Title: vsp-1 (Sorting nexin mvp1) in Neurospora crassa

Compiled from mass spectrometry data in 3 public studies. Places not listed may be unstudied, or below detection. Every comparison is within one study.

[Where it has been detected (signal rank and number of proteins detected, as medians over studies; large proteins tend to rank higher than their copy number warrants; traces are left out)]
• conidia  #910 of 3600 (1 study)
• mycelium  #1300 of 3600 (1 study)
• cultured cells  #1700 of 3200 (2 studies, 1500 to 1900)